**Small molecules identified in mouse urinary bladder by untargeted LC-MS/MS**

Adult female mice received one intraperitoneal injection of ampicillin, vancomycin or saline and were dissected one or six days later, and samples from all of these conditions are pooled here. The whole urinary bladder was homogenised, extracted in methanol and analysed by reverse-phase liquid chromatography with positive-mode tandem mass spectrometry. Compounds were named by matching their fragment spectra to reference libraries.

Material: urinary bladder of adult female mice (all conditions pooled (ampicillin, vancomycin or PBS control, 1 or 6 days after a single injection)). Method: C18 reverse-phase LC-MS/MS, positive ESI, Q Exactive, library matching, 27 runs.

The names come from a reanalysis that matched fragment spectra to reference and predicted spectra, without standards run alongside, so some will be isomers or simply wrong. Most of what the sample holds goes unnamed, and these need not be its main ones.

metabolite	runs_seen_in
Arginine	27/27
Glycerophosphocholine	27/27
Pantothenic acid	27/27
Phosphocholine	27/27
Taurine	21/27
Riboflavin	19/27
Histidine	15/27
Cysteinylglycine	14/27
Glutamic acid	12/27
Methionine	12/27
Spermine	10/27
N6-Succinyladenosine	9/27
CAR 2:0	8/27
Choline	5/27
Adenosine	3/27
Ergothioneine	3/27
Indolelactic acid	3/27
Inosine	2/27
Spermidine	2/27

Riboflavin was identified in many of the bladder samples. Because the kidneys excrete this vitamin, residual urine in the organ may account for some of it. Polyamines (spermine, spermidine) and the glutathione breakdown product cysteinylglycine also appear.